== ftsH (ATP-dependent zinc metalloprotease FtsH) in Acinetobacter baumannii ==

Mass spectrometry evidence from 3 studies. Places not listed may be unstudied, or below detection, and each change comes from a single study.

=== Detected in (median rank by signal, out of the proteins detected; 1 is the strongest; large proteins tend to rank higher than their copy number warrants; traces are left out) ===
cultured cells  rank 300 of 1600 (2 studies, 130 to 470)

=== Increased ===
cultured Acinetobacter baumannii multi-drug resistant environmental strain AB472 cells grown in LB broth; lyophilized vs flash-frozen cell pellets before bead-beating: 5.8-fold (n=5)

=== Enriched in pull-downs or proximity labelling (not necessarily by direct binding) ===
Acinetobacter baumannii ATCC 17978 cultures, streptavidin pull-downs after photoaffinity labelling; 1x MIC photoaffinity probe with UV vs the same probe without UV: 2.5-fold (n=4)